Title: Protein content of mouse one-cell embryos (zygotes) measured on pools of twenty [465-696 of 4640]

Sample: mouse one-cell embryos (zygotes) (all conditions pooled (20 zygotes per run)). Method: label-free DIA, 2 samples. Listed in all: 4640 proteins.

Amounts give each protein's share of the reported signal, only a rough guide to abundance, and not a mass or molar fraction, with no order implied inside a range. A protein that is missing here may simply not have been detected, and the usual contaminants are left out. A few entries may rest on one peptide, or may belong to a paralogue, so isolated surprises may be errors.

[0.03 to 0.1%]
Atp5pb (ATP synthase peripheral stalk subunit b, mitochondrial) [Q9CQQ7]; Chchd3 (MICOS complex subunit Mic19) [Q9CRB9]; Dtx2 (Probable E3 ubiquitin-protein ligase DTX2) [Q8R3P2]; Eif5 (Eukaryotic translation initiation factor 5) [P59325]; Elob (Elongin-B) [P62869]; Gtpbp1 (GTP-binding protein 1) [O08582]; H3-5 (Histone H3.3C) [P02301]; Psmg1 (Proteasome assembly chaperone 1) [Q9JK23]; Rap1a (Ras-related protein Rap-1A) [P62835]; Rhoa (Transforming protein RhoA) [Q9QUI0]; Rpl7 (Large ribosomal subunit protein uL30) [P14148]; Rps16 (Small ribosomal subunit protein uS9) [P14131].
Sdha (Succinate dehydrogenase [ubiquinone] flavoprotein subunit, mitochondrial) [Q8K2B3]; Slc25a4 (ADP/ATP translocase 1) [P48962]; Tm9sf2 (Transmembrane 9 superfamily member 2) [P58021]; Usp7 (Ubiquitin carboxyl-terminal hydrolase 7) [Q6A4J8]; Xpo7 (Exportin-7) [Q9EPK7].

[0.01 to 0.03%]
Abhd16a (Phosphatidylserine lipase ABHD16A) [Q9Z1Q2]; Acadsb (Short/branched chain specific acyl-CoA dehydrogenase, mitochondrial) [Q9DBL1]; Acbd3 (Golgi resident protein GCP60) [Q8BMP6]; Acox2 (Peroxisomal acyl-coenzyme A oxidase 2) [Q9QXD1]; Acsl1 (Long-chain-fatty-acid--CoA ligase 1) [P41216]; Actb (Actin, cytoplasmic 1) [P60710]; Actn1 (Alpha-actinin-1) [Q7TPR4]; Actr1a (Alpha-centractin) [P61164]; Actr2 (Actin-related protein 2) [P61161]; Actr3 (Actin-related protein 3) [Q99JY9]; Afdn (Afadin) [Q9QZQ1]; Akap12 (A-kinase anchor protein 12) [Q9WTQ5]; Anp32b (Acidic leucine-rich nuclear phosphoprotein 32 family member B) [Q9EST5]; Ap1m2 (AP-1 complex subunit mu-2) [Q9WVP1].
Ap2b1 (AP-2 complex subunit beta) [Q9DBG3]; Ap2m1 (AP-2 complex subunit mu) [P84091]; Apmap (Adipocyte plasma membrane-associated protein) [Q9D7N9]; Arpc1b (Actin-related protein 2/3 complex subunit 1B) [Q9WV32]; Arpc2 (Actin-related protein 2/3 complex subunit 2) [Q9CVB6]; Asf1b (Histone chaperone ASF1B) [Q9DAP7]; Aspm (Abnormal spindle-like microcephaly-associated protein homolog) [Q8CJ27]; Atp6v0d1 (V-type proton ATPase subunit d 1) [P51863]; Atp6v1c1 (V-type proton ATPase subunit C 1) [Q9Z1G3]; Bag6 (Large proline-rich protein BAG6) [Q9Z1R2]; Calm1 (Calmodulin-1) [P0DP26]; Capn1 (Calpain-1 catalytic subunit) [O35350]; Capzb (F-actin-capping protein subunit beta) [P47757]; Cars1 (Cysteine--tRNA ligase, cytoplasmic) [Q9ER72].
Cbr1 (Carbonyl reductase [NADPH] 1) [P48758]; Ccdc110 (Coiled-coil domain-containing protein 110) [Q3V125]; Ccdc6 (Coiled-coil domain-containing protein 6) [D3YZP9]; Cdk5 (Cyclin-dependent kinase 5) [P49615]; Cdo1 (Cysteine dioxygenase type 1) [P60334]; Cgn (Cingulin) [P59242]; Cip2a (Protein CIP2A) [Q8BWY9]; Cit (Citron Rho-interacting kinase) [P49025]; Ckap5 (Cytoskeleton-associated protein 5) [A2AGT5]; Cmpk1 (UMP-CMP kinase) [Q9DBP5]; Cops5 (COP9 signalosome complex subunit 5) [O35864]; Cpne3 (Copine-3) [Q8BT60]; Creld2 (Protein disulfide isomerase Creld2) [Q9CYA0]; Cul2 (Cullin-2) [Q9D4H8].
Cyc1 (Cytochrome c1, heme protein, mitochondrial) [Q9D0M3]; Dad1 (Dolichyl-diphosphooligosaccharide--protein glycosyltransferase subunit DAD1) [P61804]; Dars1 (Aspartate--tRNA ligase, cytoplasmic) [Q922B2]; Dclk2 (Serine/threonine-protein kinase DCLK2) [Q6PGN3]; Dnajc3 (DnaJ homolog subfamily C member 3) [Q91YW3]; Dnajc7 (DnaJ homolog subfamily C member 7) [Q9QYI3]; Dnm2 (Dynamin-2) [P39054]; Dsp (Desmoplakin) [E9Q557]; Dync1i2 (Cytoplasmic dynein 1 intermediate chain 2) [O88487]; Eef2k (Eukaryotic elongation factor 2 kinase) [O08796]; Ehd4 (EH domain-containing protein 4) [Q9EQP2]; Eif1ax (Eukaryotic translation initiation factor 1A, X-chromosomal) [Q8BMJ3]; Eif2b1 (Translation initiation factor eIF2B subunit alpha) [Q99LC8]; Eif4e3 (Eukaryotic translation initiation factor 4E type 3) [Q9DBB5].
Eif4enif1 (Eukaryotic translation initiation factor 4E transporter) [Q9EST3]; Eno3 (Beta-enolase) [P21550]; Epb41l2 (Band 4.1-like protein 2) [O70318]; Erp29 (Endoplasmic reticulum resident protein 29) [P57759]; Esyt1 (Extended synaptotagmin-1) [Q3U7R1]; Etfb (Electron transfer flavoprotein subunit beta) [Q9DCW4]; Fip1l1 (Pre-mRNA 3'-end-processing factor FIP1) [Q9D824]; Fsd1 (Fibronectin type III and SPRY domain-containing protein 1) [Q7TPM6]; Gfus (GDP-L-fucose synthase) [P23591]; Gk (Glycerol kinase) [Q64516]; Glmn (Glomulin) [Q8BZM1]; Gmps (GMP synthase [glutamine-hydrolyzing]) [Q3THK7]; Gnb2 (Guanine nucleotide-binding protein G(I)/G(S)/G(T) subunit beta-2) [P62880]; Gspt1 (Eukaryotic peptide chain release factor GTP-binding subunit ERF3A) [Q8R050].
H2bc26 (Histone H2B type 3-B) [Q8CGP0]; Hnrnpa2b1 (Heterogeneous nuclear ribonucleoproteins A2/B1) [O88569]; Hnrnpc (Heterogeneous nuclear ribonucleoproteins C1/C2) [Q9Z204]; Hnrnph1 (Heterogeneous nuclear ribonucleoprotein H) [O35737]; Hpdl (4-hydroxyphenylpyruvate dioxygenase-like protein) [Q8K248]; Hspa4l (Heat shock 70 kDa protein 4L) [P48722]; Iars1 (Isoleucine--tRNA ligase, cytoplasmic) [Q8BU30]; Idh3g (Isocitrate dehydrogenase [NAD] subunit gamma 1, mitochondrial) [P70404]; Igbp1 (Immunoglobulin-binding protein 1) [Q61249]; Impdh1 (Inosine-5'-monophosphate dehydrogenase 1) [P50096]; Ipo8 (Importin-8) [Q7TMY7]; Ipo9 (Importin-9) [Q91YE6]; Itsn2 (Intersectin-2) [Q9Z0R6]; Khdc1b (KH homology domain-containing protein 1B) [P0C7A0].
Kntc1 (Kinetochore-associated protein 1) [Q8C3Y4]; Kpna7 (Importin subunit alpha-8) [C0LLJ0]; Ktn1 (Kinectin) [Q61595]; Lamtor4 (Ragulator complex protein LAMTOR4) [Q8CF66]; Lancl1 (Glutathione S-transferase LANCL1) [O89112]; Lbr (Delta(14)-sterol reductase LBR) [Q3U9G9]; Lpcat1 (Lysophosphatidylcholine acyltransferase 1) [Q3TFD2]; Lypla1 (Acyl-protein thioesterase 1) [P97823]; Lyplal1 (Lysophospholipase-like protein 1) [Q3UFF7]; Map4 (Microtubule-associated protein 4) [P27546]; Mapk1 (Mitogen-activated protein kinase 1) [P63085]; Mfge8 (Lactadherin) [P21956]; Micu1 (Calcium uptake protein 1, mitochondrial) [Q8VCX5]; Mif (Macrophage migration inhibitory factor) [P34884].
Mlec (Malectin) [Q6ZQI3]; Mtap (S-methyl-5'-thioadenosine phosphorylase) [Q9CQ65]; Mtch1 (Mitochondrial carrier homolog 1) [Q791T5]; Mtmr7 (Phosphatidylinositol-3-phosphate phosphatase MTMR7) [Q9Z2C9]; Myl12b (Myosin regulatory light chain 12B) [Q3THE2]; Myo5b (Unconventional myosin-Vb) [P21271]; Naa11 (N-alpha-acetyltransferase 11) [Q3UX61]; Naa35 (N-alpha-acetyltransferase 35, NatC auxiliary subunit) [Q6PHQ8]; Naalad2 (N-acetylated-alpha-linked acidic dipeptidase 2) [Q9CZR2]; Nars1 (Asparagine--tRNA ligase, cytoplasmic) [Q8BP47]; Nif3l1 (NIF3-like protein 1) [Q9EQ80]; Nlrp9a (NACHT, LRR and PYD domains-containing protein 9A) [Q66X03]; Nr2c1 (Nuclear receptor subfamily 2 group C member 1) [Q505F1]; Nrdc (Nardilysin) [Q8BHG1].
Nt5c2 (Cytosolic purine 5'-nucleotidase) [Q3V1L4]; Nutf2 (Nuclear transport factor 2) [P61971]; Oosp3 (Oocyte-secreted protein 3) [G5E8D7]; Pa2g4 (Proliferation-associated protein 2G4) [P50580]; Pafah1b3 (Platelet-activating factor acetylhydrolase IB subunit alpha1) [Q61205]; Paip1 (Polyadenylate-binding protein-interacting protein 1) [Q8VE62]; Paxbp1 (PAX3- and PAX7-binding protein 1) [P58501]; Pcca (Propionyl-CoA carboxylase alpha chain, mitochondrial) [Q91ZA3]; Pdcd2l (Programmed cell death protein 2-like) [Q8C5N5]; Pdhb (Pyruvate dehydrogenase E1 component subunit beta, mitochondrial) [Q9D051]; Pdxdc1 (Pyridoxal-dependent decarboxylase domain-containing protein 1) [Q99K01]; Pfn2 (Profilin-2) [Q9JJV2]; Pgls (6-phosphogluconolactonase) [Q9CQ60]; Pgm2l1 (Glucose 1,6-bisphosphate synthase) [Q8CAA7].
Pik3cd (Phosphatidylinositol 4,5-bisphosphate 3-kinase catalytic subunit delta isoform) [O35904]; Pik3r1 (Phosphatidylinositol 3-kinase regulatory subunit alpha) [P26450]; Pik3r4 (Phosphoinositide 3-kinase regulatory subunit 4) [Q8VD65]; Pitrm1 (Presequence protease, mitochondrial) [Q8K411]; Plch1 (1-phosphatidylinositol 4,5-bisphosphate phosphodiesterase eta-1) [Q4KWH5]; Pld1 (Phospholipase D1) [Q9Z280]; Pls3 (Plastin-3) [Q99K51]; Plxnb2 (Plexin-B2) [B2RXS4]; Polr2g (DNA-directed RNA polymerase II subunit RPB7) [P62488]; Por (NADPH--cytochrome P450 reductase) [P37040]; Ppp2ca (Serine/threonine-protein phosphatase 2A catalytic subunit alpha isoform) [P63330]; Prdx3 (Thioredoxin-dependent peroxide reductase, mitochondrial) [P20108]; Preb (Guanine nucleotide-exchange factor SEC12) [Q9WUQ2]; Psma5 (Proteasome subunit alpha type-5) [Q9Z2U1].
Psma6 (Proteasome subunit alpha type-6) [Q9QUM9]; Psmb4 (Proteasome subunit beta type-4) [P99026]; Psmc1 (26S proteasome regulatory subunit 4) [P62192]; Psmc2 (26S proteasome regulatory subunit 7) [P46471]; Psmc3 (26S proteasome regulatory subunit 6A) [O88685]; Psmc4 (26S proteasome regulatory subunit 6B) [P54775]; Psmc6 (26S proteasome regulatory subunit 10B) [P62334]; Psmd1 (26S proteasome non-ATPase regulatory subunit 1) [Q3TXS7]; Psmd11 (26S proteasome non-ATPase regulatory subunit 11) [Q8BG32]; Psmd6 (26S proteasome non-ATPase regulatory subunit 6) [Q99JI4]; Ptpn11 (Tyrosine-protein phosphatase non-receptor type 11) [P35235]; Pycr3 (Pyrroline-5-carboxylate reductase 3) [Q9DCC4]; Rab18 (Ras-related protein Rab-18) [P35293]; Rab21 (Ras-related protein Rab-21) [P35282].
Rab27b (Ras-related protein Rab-27B) [Q99P58]; Rcc2 (Protein RCC2) [Q8BK67]; Rexo2 (Oligoribonuclease, mitochondrial) [Q9D8S4]; Rfpl4a (Ret finger protein-like 4A) [Q8VH31]; Rmdn3 (Regulator of microtubule dynamics protein 3) [Q3UJU9]; Rpl11 (Large ribosomal subunit protein uL5) [Q9CXW4]; Rpl13a (Large ribosomal subunit protein uL13) [P19253]; Rpl22 (Large ribosomal subunit protein eL22) [P67984]; Rpl27 (Large ribosomal subunit protein eL27) [P61358]; Rpl35 (Large ribosomal subunit protein uL29) [Q6ZWV7]; Rpl4 (Large ribosomal subunit protein uL4) [Q9D8E6]; Rpl5 (Large ribosomal subunit protein uL18) [P47962]; Rpl7a (Large ribosomal subunit protein eL8) [P12970]; Rplp0 (Large ribosomal subunit protein uL10) [P14869].
Rps13 (Small ribosomal subunit protein uS15) [P62301]; Rps15a (Small ribosomal subunit protein uS8) [P62245]; Rps18 (Small ribosomal subunit protein uS13) [P62270]; Rps25 (Small ribosomal subunit protein eS25) [P62852]; Rragc (Ras-related GTP-binding protein C) [Q99K70]; Ruvbl1 (RuvB-like 1) [P60122]; Sacm1l (Phosphatidylinositol-3-phosphatase SAC1) [Q9EP69]; Sars1 (Serine--tRNA ligase, cytoplasmic) [P26638]; Scfd1 (Sec1 family domain-containing protein 1) [Q8BRF7]; Sec22b (Vesicle-trafficking protein SEC22b) [O08547]; Sh3bgrl3 (SH3 domain-binding glutamic acid-rich-like protein 3) [Q91VW3]; Slc12a9 (Solute carrier family 12 member 9) [Q99MR3]; Slc25a1 (Tricarboxylate transport protein, mitochondrial) [Q8JZU2]; Slc45a3 (Solute carrier family 45 member 3) [Q8K0H7].
Srrm2 (Serine/arginine repetitive matrix protein 2) [Q8BTI8]; Srsf3 (Serine/arginine-rich splicing factor 3) [P84104]; Ssb (Lupus La protein homolog) [P32067]; Ssrp1 (FACT complex subunit SSRP1) [Q08943]; Stat3 (Signal transducer and activator of transcription 3) [P42227]; Stbd1 (Starch-binding domain-containing protein 1) [Q8C7E7]; Stom (Stomatin) [P54116]; Stt3b (Dolichyl-diphosphooligosaccharide--protein glycosyltransferase subunit STT3B) [Q3TDQ1]; Supt16h (FACT complex subunit SPT16) [Q920B9]; Supt6h (Transcription elongation factor SPT6) [Q62383]; Surf4 (Surfeit locus protein 4) [Q64310]; Tax1bp1 (Tax1-binding protein 1 homolog) [Q3UKC1]; Tbcb (Tubulin-folding cofactor B) [Q9D1E6]; Tcl1b2 (Protein TCL1B2) [P56841].
Timm44 (Mitochondrial import inner membrane translocase subunit TIM44) [O35857]; Tm9sf4 (Transmembrane 9 superfamily member 4) [Q8BH24]; Tmed9 (Transmembrane emp24 domain-containing protein 9) [Q99KF1]; Tpi1 (Triosephosphate isomerase) [P17751]; Tpp2 (Tripeptidyl-peptidase 2) [Q64514]; Trap1 (Heat shock protein 75 kDa, mitochondrial) [Q9CQN1]; Ttll12 (Tubulin--tyrosine ligase-like protein 12) [Q3UDE2]; Txndc17 (Thioredoxin domain-containing protein 17) [Q9CQM5]; Uba6 (Ubiquitin-like modifier-activating enzyme 6) [Q8C7R4]; Ube2v1 (Ubiquitin-conjugating enzyme E2 variant 1) [Q9CZY3]; Usp19 (Ubiquitin carboxyl-terminal hydrolase 19) [Q3UJD6]; Usp4 (Ubiquitin carboxyl-terminal hydrolase 4) [P35123]; Vps26a (Vacuolar protein sorting-associated protein 26A) [P40336]; Wars1 (Tryptophan--tRNA ligase, cytoplasmic) [P32921].
Wdr5 (WD repeat-containing protein 5) [P61965]; Xpo1 (Exportin-1) [Q6P5F9]; Ybx1 (Y-box-binding protein 1) [P62960]; Zar1 (Zygote arrest protein 1) [Q80SU3]; Zwilch (Protein zwilch homolog) [Q8R060].